# CCT7, T-complex protein 1 subunit eta in Chlorocebus sabaeus

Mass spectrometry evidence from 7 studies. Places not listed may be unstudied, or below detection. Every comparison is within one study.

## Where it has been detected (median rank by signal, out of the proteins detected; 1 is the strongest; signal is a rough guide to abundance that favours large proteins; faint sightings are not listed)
• COS-7 cells — #160 of 7900 (1 study)
• Vero E6 cells (Chlorocebus sabaeus with Severe acute respiratory syndrome coronavirus 2) — #160 of 2900 (6 studies, 57 to 330)
• Vero E6 cells — #240 of 5100 (2 studies, 180 to 300)